# Trypanosoma cruzi C4B63_4g429 – Putative RNA-binding protein [A0A2V2W136]

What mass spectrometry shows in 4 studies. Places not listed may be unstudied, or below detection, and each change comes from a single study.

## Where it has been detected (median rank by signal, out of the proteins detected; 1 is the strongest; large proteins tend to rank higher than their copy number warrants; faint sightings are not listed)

cultured cells  no. 190 of 3200 (1 study)
cultured cells (Trypanosoma cruzi with Rattus norvegicus)  no. 320 of 3100 (1 study)
trypomastigotes  no. 590 of 2300 (1 study)

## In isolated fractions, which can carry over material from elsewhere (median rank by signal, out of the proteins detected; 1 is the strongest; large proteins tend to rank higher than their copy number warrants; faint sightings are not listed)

cultured cells, soluble fraction  no. 370 of 2000 (1 study)

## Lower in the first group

metacyclic trypomastigotes vs epimastigotes, in Trypanosoma cruzi Sylvio X10 metacyclic trypomastigotes purified from culture vs Trypanosoma cruzi Sylvio X10 epimastigotes from axenic culture: 2.2× (n=4)
cell-derived trypomastigotes vs epimastigotes, in Trypanosoma cruzi Sylvio X10 cell culture-derived trypomastigotes from infected H9-C2 cardiomyocyte cultures vs Trypanosoma cruzi Sylvio X10 epimastigotes from axenic culture: 1.7× (n=4)

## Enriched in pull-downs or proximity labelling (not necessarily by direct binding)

anti-eIF4E4 IP vs control IgG IP, nutritional stress, in immunoprecipitates from Trypanosoma cruzi Dm28c epimastigote lysates: 4.5× (n=2)
eIF4E3-GFP pull-down vs GFP alone, nutritional stress, in tag pull-downs from Trypanosoma cruzi Dm28c epimastigotes expressing GFP-tagged proteins: 3.2× (n=3)